**CAR 5:0;DC**

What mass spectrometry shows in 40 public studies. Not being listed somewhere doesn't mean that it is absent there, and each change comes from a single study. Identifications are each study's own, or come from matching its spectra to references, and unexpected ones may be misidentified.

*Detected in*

• blood plasma (Homo sapiens) | 12 studies
• blood plasma (Mus musculus) | 5 studies
• urine (Homo sapiens) | 3 studies
• skeletal muscle (Bos taurus) | 2 studies
• cecal contents (Mus musculus) | 2 studies
• blood serum (Mus musculus) | 2 studies
• feces (microbial community with Homo sapiens) | 2 studies
• blood serum (Homo sapiens) | 1 study
• blood serum (Homo sapiens with Plasmodium falciparum) | 1 study
• feces (Homo sapiens) | 1 study
• thyroid (Homo sapiens) | 1 study
• cerebrospinal fluid (Homo sapiens) | 1 study
• vitreous humor (Homo sapiens) | 1 study
• left ventricle (Homo sapiens) | 1 study
• right atrium (Homo sapiens) | 1 study
• right ventricle (Homo sapiens) | 1 study
• hypothalamus (Mus musculus) | 1 study
• nucleus accumbens (Mus musculus) | 1 study
• blood plasma (Mus musculus with Plasmodium chabaudi) | 1 study
• cecum (Mus musculus with Escherichia coli) | 1 study
• cecum (Mus musculus) | 1 study
• intestinal epithelial cells (Mus musculus) | 1 study
• heart (Mus musculus) | 1 study
• liver (Mus musculus) | 1 study
• stomach contents (Mus musculus) | 1 study
• proximal small intestine contents (Mus musculus) | 1 study
• mid small intestine contents (Mus musculus) | 1 study
• distal small intestine contents (Mus musculus) | 1 study
• colon contents (Mus musculus) | 1 study
• feces (Mus musculus) | 1 study
• intestine (Rattus norvegicus) | 1 study
• hippocampus (Rattus norvegicus) | 1 study
• cortex (Rattus norvegicus) | 1 study
• heart (Rattus norvegicus) | 1 study
• kidney (Rattus norvegicus) | 1 study
• small intestine (Rattus norvegicus) | 1 study
• liver (Rattus norvegicus) | 1 study

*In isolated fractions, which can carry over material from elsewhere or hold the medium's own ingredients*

• HT-29 cells, culture medium (Homo sapiens) | 1 study
• Caco-2 cells, culture medium (Homo sapiens) | 1 study
• culture medium (Homo sapiens) | 1 study

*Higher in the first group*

• high-fat diet (placebo water) vs chow diet — cecal contents of 129S6/SvEvTac mice — 7.7x (n=4)
• amoxicillin vs vehicle — luminal contents of the distal small intestine of C57BL/6 mice — 2.9x (n=6)
• glycerol trioleate gavage vs water gavage, both after sham surgery — intestine of rats after sham surgery — 1.7x (n=8)
• high-fat diet vs normal chow — nucleus accumbens of adult male C57BL/6J mice — 1.9x (n=6)

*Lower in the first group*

• vancomycin vs placebo, both on high-fat diet — cecal contents of C57BL/6J mice — 2.3x (n=4)
• Altered Schaedler flora colonization vs germ-free — feces of adult male C57BL/6 mice — 2.1x (n=6)
• specific pathogen free microbiota vs germ-free — feces of adult male C57BL/6 mice — 2.7x (n=6)
• Dars2 knockout vs control, both Dars2 fl/fl mice given tamoxifen — intestinal epithelial cells from the proximal small intestine of adult Dars2 fl/fl mice — 3.6x (n=8)